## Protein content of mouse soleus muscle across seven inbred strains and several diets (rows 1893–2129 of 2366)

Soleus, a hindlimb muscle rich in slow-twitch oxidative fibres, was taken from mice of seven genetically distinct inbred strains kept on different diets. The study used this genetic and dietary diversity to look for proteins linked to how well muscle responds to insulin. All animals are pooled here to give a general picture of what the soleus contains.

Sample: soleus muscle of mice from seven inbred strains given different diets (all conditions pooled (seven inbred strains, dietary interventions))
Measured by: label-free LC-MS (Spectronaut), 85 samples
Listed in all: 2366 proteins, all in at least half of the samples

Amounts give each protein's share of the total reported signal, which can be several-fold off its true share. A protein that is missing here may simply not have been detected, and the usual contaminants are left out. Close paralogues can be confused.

| gene | protein id | name | amount (ppm) |
| --- | --- | --- | --- |
| Endod1 | Q8C522 | Endonuclease domain-containing 1 protein | 4.4 |
| Homer1 | Q9Z2Y3 | Homer protein homolog 1 | 4.4 |
| Cops3 | O88543 | COP9 signalosome complex subunit 3 | 4.4 |
| Mapre3 | Q6PER3 | Microtubule-associated protein RP/EB family member 3 | 4.4 |
| Tpsab1 | Q02844 | Tryptase | 4.4 |
| Hmox2 | O70252 | Heme oxygenase 2 | 4.4 |
| Rab11fip5 | Q8R361 | Rab11 family-interacting protein 5 | 4.4 |
| Rpl3 | P27659 | Large ribosomal subunit protein uL3 | 4.4 |
| Nt5c2 | Q3V1L4 | Cytosolic purine 5'-nucleotidase | 4.4 |
| Clic5 | Q8BXK9 | Chloride intracellular channel protein 5 | 4.4 |
| Oxld1 | Q9CR10 | Oxidoreductase-like domain-containing protein 1 | 4.4 |
| Ttll12 | Q3UDE2 | Tubulin--tyrosine ligase-like protein 12 | 4.4 |
| Trim23 | Q8BGX0 | E3 ubiquitin-protein ligase TRIM23 | 4.3 |
| Rbbp9 | O88851 | Serine hydrolase RBBP9 | 4.3 |
| Bag6 | Q9Z1R2 | Large proline-rich protein BAG6 | 4.3 |
| Anxa8 | O35640 | Annexin A8 | 4.3 |
| Cox19 | Q8K0C8 | Cytochrome c oxidase assembly protein COX19 | 4.3 |
| Tmem11 | Q8BK08 | Transmembrane protein 11, mitochondrial | 4.3 |
| Lrrfip2 | Q91WK0 | Leucine-rich repeat flightless-interacting protein 2 | 4.3 |
| Luc7l2 | Q7TNC4 | Putative RNA-binding protein Luc7-like 2 | 4.3 |
| Sntb2 | Q61235 | Beta-2-syntrophin | 4.3 |
| Apcs | P12246 | Serum amyloid P-component | 4.3 |
| Bet1 | O35623 | BET1 homolog | 4.3 |
| Rps24 | P62849 | Small ribosomal subunit protein eS24 | 4.3 |
| Afg3l2 | Q8JZQ2 | Mitochondrial inner membrane m-AAA protease component AFG3L2 | 4.3 |
| Psmd7 | P26516 | 26S proteasome non-ATPase regulatory subunit 7 | 4.3 |
| Slc12a2 | P55012 | Solute carrier family 12 member 2 | 4.3 |
| Cenpv | Q9CXS4 | Centromere protein V | 4.3 |
| Obscn | A2AAJ9 | Obscurin | 4.3 |
| F12 | Q80YC5 | Coagulation factor XII | 4.3 |
| Dnajc5 | P60904 | DnaJ homolog subfamily C member 5 | 4.2 |
| Bckdha | P50136 | 2-oxoisovalerate dehydrogenase subunit alpha, mitochondrial | 4.2 |
| Smtn | Q921U8 | Smoothelin | 4.2 |
| Flad1 | Q8R123 | FAD synthase | 4.2 |
| Cpox | P36552 | Oxygen-dependent coproporphyrinogen-III oxidase, mitochondrial | 4.2 |
| Sae1 | Q9R1T2 | SUMO-activating enzyme subunit 1 | 4.2 |
| Idi1 | P58044 | Isopentenyl-diphosphate Delta-isomerase 1 | 4.2 |
| Hyou1 | Q9JKR6 | Hypoxia up-regulated protein 1 | 4.2 |
| Cdc34 | Q8CFI2 | Ubiquitin-conjugating enzyme E2 R1 | 4.2 |
| Aven | Q9D9K3 | Cell death regulator Aven | 4.2 |
| Dnm1 | P39053 | Dynamin-1 | 4.2 |
| Pbdc1 | Q9D0B6 | Protein PBDC1 | 4.2 |
| Pdcd10 | Q8VE70 | Programmed cell death protein 10 | 4.2 |
| Cspg4 | Q8VHY0 | Chondroitin sulfate proteoglycan 4 | 4.2 |
| Eif3c | Q8R1B4 | Eukaryotic translation initiation factor 3 subunit C | 4.2 |
| Map2k2 | Q63932 | Dual specificity mitogen-activated protein kinase kinase 2 | 4.2 |
| Stub1 | Q9WUD1 | E3 ubiquitin-protein ligase CHIP | 4.1 |
| Angptl7 | Q8R1Q3 | Angiopoietin-related protein 7 | 4.1 |
| Fip1l1 | Q9D824 | Pre-mRNA 3'-end-processing factor FIP1 | 4.1 |
| Klkb1 | P26262 | Plasma kallikrein | 4.1 |
| Ddx5 | Q61656 | Probable ATP-dependent RNA helicase DDX5 | 4.1 |
| Lrrc47 | Q505F5 | Leucine-rich repeat-containing protein 47 | 4.1 |
| Cops2 | P61202 | COP9 signalosome complex subunit 2 | 4.1 |
| Gngt2 | Q61017 | Guanine nucleotide-binding protein G(I)/G(S)/G(O) subunit gamma-T2 | 4.1 |
| Prps1 | Q9D7G0 | Ribose-phosphate pyrophosphokinase 1 | 4.1 |
| Txnrd2 | Q9JLT4 | Thioredoxin reductase 2, mitochondrial | 4 |
| Appl1 | Q8K3H0 | DCC-interacting protein 13-alpha | 4 |
| Sra1 | Q80VJ2 | Steroid receptor RNA activator 1 | 4 |
| Pycr3 | Q9DCC4 | Pyrroline-5-carboxylate reductase 3 | 4 |
| Lbh | Q9CX60 | Protein LBH | 4 |
| Nt5c3b | Q3UFY7 | 7-methylguanosine phosphate-specific 5'-nucleotidase | 4 |
| Trir | Q9D735 | Telomerase RNA component interacting RNase | 4 |
| Ktn1 | Q61595 | Kinectin | 4 |
| Pltp | P55065 | Phospholipid transfer protein | 4 |
| Aip | O08915 | AH receptor-interacting protein | 4 |
| Rars1 | Q9D0I9 | Arginine--tRNA ligase, cytoplasmic | 4 |
| Atp1b2 | P14231 | Sodium/potassium-transporting ATPase subunit beta-2 | 4 |
| Pafah1b3 | Q61205 | Platelet-activating factor acetylhydrolase IB subunit alpha1 | 4 |
| Tacc1 | Q6Y685 | Transforming acidic coiled-coil-containing protein 1 | 4 |
| Ldhd | Q7TNG8 | Probable D-lactate dehydrogenase, mitochondrial | 4 |
| Arl1 | P61211 | ADP-ribosylation factor-like protein 1 | 4 |
| Myof | Q69ZN7 | Myoferlin | 4 |
| Gaa | P70699 | Lysosomal alpha-glucosidase | 3.9 |
| Gspt1 | Q8R050 | Eukaryotic peptide chain release factor GTP-binding subunit ERF3A | 3.9 |
| Pla2g12a | Q9EPR2 | Group XIIA secretory phospholipase A2 | 3.9 |
| Trnt1 | Q8K1J6 | CCA tRNA nucleotidyltransferase 1, mitochondrial | 3.9 |
| Ppcs | Q8VDG5 | Phosphopantothenate--cysteine ligase | 3.9 |
| P4ha1 | Q60715 | Prolyl 4-hydroxylase subunit alpha-1 | 3.9 |
| Cyb5r1 | Q9DB73 | NADH-cytochrome b5 reductase 1 | 3.9 |
| Rps6ka3 | P18654 | Ribosomal protein S6 kinase alpha-3 | 3.9 |
| Pa2g4 | P50580 | Proliferation-associated protein 2G4 | 3.9 |
| Bckdk | O55028 | Branched-chain alpha-ketoacid dehydrogenase kinase | 3.9 |
| C8g | Q8VCG4 | Complement component C8 gamma chain | 3.9 |
| Chmp2b | Q8BJF9 | Charged multivesicular body protein 2b | 3.9 |
| Ssr4 | Q62186 | Translocon-associated protein subunit delta | 3.9 |
| Aga | Q64191 | N(4)-(beta-N-acetylglucosaminyl)-L-asparaginase | 3.9 |
| Pon1 | P52430 | Serum paraoxonase/arylesterase 1 | 3.9 |
| Cutc | Q9D8X1 | Copper homeostasis protein cutC homolog | 3.9 |
| Mmrn2 | A6H6E2 | Multimerin-2 | 3.9 |
| Gripap1 | Q8VD04 | GRIP1-associated protein 1 | 3.9 |
| Snrpa1 | P57784 | U2 small nuclear ribonucleoprotein A' | 3.9 |
| Pglyrp2 | Q8VCS0 | N-acetylmuramoyl-L-alanine amidase | 3.9 |
| Ppp1r14b | Q62084 | Protein phosphatase 1 regulatory subunit 14B | 3.8 |
| Sorbs3 | Q9R1Z8 | Vinexin | 3.8 |
| Itga1 | Q3V3R4 | Integrin alpha-1 | 3.8 |
| Tmx3 | Q8BXZ1 | Protein disulfide-isomerase TMX3 | 3.8 |
| Ppm1f | Q8CGA0 | Protein phosphatase 1F | 3.8 |
| Creld2 | Q9CYA0 | Protein disulfide isomerase Creld2 | 3.8 |
| Pgm3 | Q9CYR6 | Phosphoacetylglucosamine mutase | 3.8 |
| Ssc5d | Q8BV57 | Soluble scavenger receptor cysteine-rich domain-containing protein SSC5D | 3.8 |
| Cstf2 | Q8BIQ5 | Cleavage stimulation factor subunit 2 | 3.8 |
| Sirt5 | Q8K2C6 | NAD-dependent protein deacylase sirtuin-5, mitochondrial | 3.8 |
| Rnf181 | Q9CY62 | E3 ubiquitin-protein ligase RNF181 | 3.8 |
| Sh3glb2 | Q8R3V5 | Endophilin-B2 | 3.7 |
| Actl6a | Q9Z2N8 | Actin-like protein 6A | 3.7 |
| Gpld1 | O70362 | Phosphatidylinositol-glycan-specific phospholipase D | 3.7 |
| Tstd3 | Q9D0B5 | Thiosulfate sulfurtransferase/rhodanese-like domain-containing protein 3 | 3.7 |
| S100b | P50114 | Protein S100-B | 3.7 |
| Bcas1 | Q80YN3 | Breast carcinoma-amplified sequence 1 homolog | 3.7 |
| Irgq | Q8VIM9 | Immunity-related GTPase family Q protein | 3.7 |
| Uba2 | Q9Z1F9 | SUMO-activating enzyme subunit 2 | 3.7 |
| Tiprl | Q8BH58 | TIP41-like protein | 3.7 |
| Dpp4 | P28843 | Dipeptidyl peptidase 4 | 3.7 |
| Snx6 | Q6P8X1 | Sorting nexin-6 | 3.6 |
| Drg2 | Q9QXB9 | Developmentally-regulated GTP-binding protein 2 | 3.6 |
| Tgfb1i1 | Q62219 | Transforming growth factor beta-1-induced transcript 1 protein | 3.6 |
| Gns | Q8BFR4 | N-acetylglucosamine-6-sulfatase | 3.6 |
| Vwa8 | Q8CC88 | von Willebrand factor A domain-containing protein 8 | 3.6 |
| C8b | Q8BH35 | Complement component C8 beta chain | 3.6 |
| Sec31a | Q3UPL0 | Protein transport protein Sec31A | 3.6 |
| Nradd | Q8CJ26 | Death domain-containing membrane protein NRADD | 3.6 |
| Atl3 | Q91YH5 | Atlastin-3 | 3.6 |
| Acp6 | Q8BP40 | Lysophosphatidic acid phosphatase type 6 | 3.6 |
| Lnpk | Q7TQ95 | Endoplasmic reticulum junction formation protein lunapark | 3.6 |
| Tomm6 | Q9CQN3 | Mitochondrial import receptor subunit TOM6 homolog | 3.6 |
| Eif4g2 | Q62448 | Eukaryotic translation initiation factor 4 gamma 2 | 3.6 |
| Acin1 | Q9JIX8 | Apoptotic chromatin condensation inducer in the nucleus | 3.6 |
| Pdp1 | Q3UV70 | [Pyruvate dehydrogenase [acetyl-transferring]]-phosphatase 1, mitochondrial | 3.6 |
| Ptges2 | Q8BWM0 | Prostaglandin E synthase 2 | 3.5 |
| Mrps6 | P58064 | Small ribosomal subunit protein bS6m | 3.5 |
| Septin9 | Q80UG5 | Septin-9 | 3.5 |
| Chmp3 | Q9CQ10 | Charged multivesicular body protein 3 | 3.5 |
| Rps23 | P62267 | Small ribosomal subunit protein uS12 | 3.5 |
| Pla2g15 | Q8VEB4 | Lysosomal phospholipase A and acyltransferase | 3.5 |
| Fkbp7 | O54998 | Peptidyl-prolyl cis-trans isomerase FKBP7 | 3.5 |
| Cdh5 | P55284 | Cadherin-5 | 3.5 |
| Fxr1 | Q61584 | RNA-binding protein FXR1 | 3.5 |
| Slc1a2 | P43006 | Excitatory amino acid transporter 2 | 3.5 |
| L2hgdh | Q91YP0 | L-2-hydroxyglutarate dehydrogenase, mitochondrial | 3.4 |
| Ggct | Q9D7X8 | Gamma-glutamylcyclotransferase | 3.4 |
| Hook3 | Q8BUK6 | Protein Hook homolog 3 | 3.4 |
| Tmed1 | Q3V009 | Transmembrane emp24 domain-containing protein 1 | 3.4 |
| Mrpl55 | Q9CZ83 | Large ribosomal subunit protein mL55 | 3.4 |
| Tmed2 | Q9R0Q3 | Transmembrane emp24 domain-containing protein 2 | 3.4 |
| Glg1 | Q61543 | Golgi apparatus protein 1 | 3.4 |
| Erap1 | Q9EQH2 | Endoplasmic reticulum aminopeptidase 1 | 3.4 |
| Ngp | O08692 | Neutrophilic granule protein | 3.4 |
| Dhrs7 | Q9CXR1 | Dehydrogenase/reductase SDR family member 7 | 3.3 |
| Mapre2 | Q8R001 | Microtubule-associated protein RP/EB family member 2 | 3.3 |
| Cyfip2/Cyfip1 | Q5SQX6 | Cytoplasmic FMR1-interacting protein 2 | 3.3 |
| Mrpl49 | Q9CQ40 | Large ribosomal subunit protein mL49 | 3.3 |
| Wbp2 | P97765 | WW domain-binding protein 2 | 3.3 |
| Xpo1 | Q6P5F9 | Exportin-1 | 3.3 |
| Eif1ax | Q8BMJ3 | Eukaryotic translation initiation factor 1A, X-chromosomal | 3.3 |
| Camk1 | Q91YS8 | Calcium/calmodulin-dependent protein kinase type 1 | 3.3 |
| Stx4 | P70452 | Syntaxin-4 | 3.3 |
| Lgmn | O89017 | Legumain | 3.3 |
| Pcyt2 | Q922E4 | Ethanolamine-phosphate cytidylyltransferase | 3.3 |
| Hspa12b | Q9CZJ2 | Heat shock 70 kDa protein 12B | 3.3 |
| Ncstn | P57716 | Nicastrin | 3.3 |
| Tm9sf2 | P58021 | Transmembrane 9 superfamily member 2 | 3.3 |
| Rras2 | P62071 | Ras-related protein R-Ras2 | 3.3 |
| Eif3b | Q8JZQ9 | Eukaryotic translation initiation factor 3 subunit B | 3.3 |
| Ado | Q6PDY2 | 2-aminoethanethiol dioxygenase | 3.2 |
| Mvp | Q9EQK5 | Major vault protein | 3.2 |
| Eif3e | P60229 | Eukaryotic translation initiation factor 3 subunit E | 3.2 |
| Hnrnpul2 | Q00PI9 | Heterogeneous nuclear ribonucleoprotein U-like protein 2 | 3.2 |
| Itm2b | O89051 | Integral membrane protein 2B | 3.2 |
| Msi2 | Q920Q6 | RNA-binding protein Musashi homolog 2 | 3.2 |
| Hexim1 | Q8R409 | Protein HEXIM1 | 3.2 |
| Abat | P61922 | 4-aminobutyrate aminotransferase, mitochondrial | 3.2 |
| Ap2s1 | P62743 | AP-2 complex subunit sigma | 3.2 |
| Rpl36a | P83882 | Large ribosomal subunit protein eL42 | 3.2 |
| Hexb | P20060 | Beta-hexosaminidase subunit beta | 3.2 |
| Mccc2 | Q3ULD5 | Methylcrotonoyl-CoA carboxylase beta chain, mitochondrial | 3.1 |
| Ppp6r3 | Q922D4 | Serine/threonine-protein phosphatase 6 regulatory subunit 3 | 3.1 |
| Bag1 | Q60739 | BAG family molecular chaperone regulator 1 | 3.1 |
| Dnajb2 | Q9QYI5 | DnaJ homolog subfamily B member 2 | 3.1 |
| Uqcc2 | Q9CQY6 | Ubiquinol-cytochrome c reductase complex assembly factor 2 | 3.1 |
| Rpl34 | Q9D1R9 | Large ribosomal subunit protein eL34 | 3.1 |
| Sf3b3 | Q921M3 | Splicing factor 3B subunit 3 | 3.1 |
| Tango2 | P54797 | Transport and Golgi organization 2 homolog | 3.1 |
| Dnlz | Q9D113 | DNL-type zinc finger protein | 3.1 |
| Adgre5 | Q9Z0M6 | Adhesion G protein-coupled receptor E5 | 3.1 |
| Fnta | Q61239 | Protein farnesyltransferase/geranylgeranyltransferase type-1 subunit alpha | 3.1 |
| Tln2 | Q71LX4 | Talin-2 | 3.1 |
| Copg1 | Q9QZE5 | Coatomer subunit gamma-1 | 3.1 |
| Hk1 | P17710 | Hexokinase-1 | 3 |
| Epb41 | P48193 | Protein 4.1 | 3 |
| Ddx19a | Q61655 | ATP-dependent RNA helicase DDX19A | 3 |
| Syap1 | Q9D5V6 | Synapse-associated protein 1 | 3 |
| Nudt9 | Q8BVU5 | ADP-ribose pyrophosphatase, mitochondrial | 3 |
| Agfg1 | Q8K2K6 | Arf-GAP domain and FG repeat-containing protein 1 | 3 |
| Abce1 | P61222 | ATP-binding cassette sub-family E member 1 | 3 |
| Ctnna1 | P26231 | Catenin alpha-1 | 3 |
| Zpr1 | Q62384 | Zinc finger protein ZPR1 | 3 |
| Cope | O89079 | Coatomer subunit epsilon | 3 |
| Acbd5 | Q5XG73 | Acyl-CoA-binding domain-containing protein 5 | 3 |
| Dusp28 | Q8BTR5 | Dual specificity phosphatase 28 | 3 |
| Dars1 | Q922B2 | Aspartate--tRNA ligase, cytoplasmic | 2.9 |
| Cpb2 | Q9JHH6 | Carboxypeptidase B2 | 2.9 |
| Mob1b/Mob1a | Q8BPB0 | MOB kinase activator 1B | 2.9 |
| Fam114a2 | Q8VE88 | Protein FAM114A2 | 2.9 |
| Ehbp1l1 | Q99MS7 | EH domain-binding protein 1-like protein 1 | 2.9 |
| Tmem119 | Q8R138 | Transmembrane protein 119 | 2.9 |
| Matr3 | Q8K310 | Matrin-3 | 2.9 |
| Naga | Q9QWR8 | Alpha-N-acetylgalactosaminidase | 2.9 |
| Gclm | O09172 | Glutamate--cysteine ligase regulatory subunit | 2.9 |
| Nae1 | Q8VBW6 | NEDD8-activating enzyme E1 regulatory subunit | 2.8 |
| Txndc9 | Q9CQ79 | Thioredoxin domain-containing protein 9 | 2.8 |
| Hsd17b11 | Q9EQ06 | Estradiol 17-beta-dehydrogenase 11 | 2.8 |
| Atpaf1 | Q811I0 | ATP synthase mitochondrial F1 complex assembly factor 1 | 2.8 |
| Camk2b | P28652 | Calcium/calmodulin-dependent protein kinase type II subunit beta | 2.8 |
| Gfpt1/Gfpt2 | P47856 | Glutamine--fructose-6-phosphate aminotransferase [isomerizing] 1 | 2.8 |
| Stom | P54116 | Stomatin | 2.8 |
| Eif3k | Q9DBZ5 | Eukaryotic translation initiation factor 3 subunit K | 2.8 |
| Khdrbs3 | Q9R226 | KH domain-containing, RNA-binding, signal transduction-associated protein 3 | 2.8 |
| Samm50 | Q8BGH2 | Sorting and assembly machinery component 50 homolog | 2.8 |
| Snrpd1 | P62315 | Small nuclear ribonucleoprotein Sm D1 | 2.8 |
| C5 | P06684 | Complement C5 | 2.8 |
| Eif2s3x | Q9Z0N1 | Eukaryotic translation initiation factor 2 subunit 3, X-linked | 2.8 |
| Opa1 | P58281 | Dynamin-like GTPase OPA1, mitochondrial | 2.7 |
| Phactr4 | Q501J7 | Phosphatase and actin regulator 4 | 2.7 |
| C1qtnf9 | Q4ZJN1 | Complement C1q and tumor necrosis factor-related protein 9 | 2.7 |
| Plaa | P27612 | Phospholipase A-2-activating protein | 2.7 |
| Cacybp | Q9CXW3 | Calcyclin-binding protein | 2.7 |
| Nhlrc2 | Q8BZW8 | NHL repeat-containing protein 2 | 2.7 |
| Sec11a | Q9R0P6 | Signal peptidase complex catalytic subunit SEC11A | 2.7 |
| Gfm2 | Q8R2Q4 | Ribosome-releasing factor 2, mitochondrial | 2.7 |
| Lima1 | Q9ERG0 | LIM domain and actin-binding protein 1 | 2.7 |
| Fkbp4 | P30416 | Peptidyl-prolyl cis-trans isomerase FKBP4 | 2.7 |
| Mccc1 | Q99MR8 | Methylcrotonoyl-CoA carboxylase subunit alpha, mitochondrial | 2.6 |
| Acaca | Q5SWU9 | Acetyl-CoA carboxylase 1 | 2.6 |
| Flot2 | Q60634 | Flotillin-2 | 2.6 |
| Map2 | P20357 | Microtubule-associated protein 2 | 2.6 |
| Prrc2a | Q7TSC1 | Protein PRRC2A | 2.6 |
| Pm20d2 | A3KG59 | Xaa-Arg dipeptidase | 2.6 |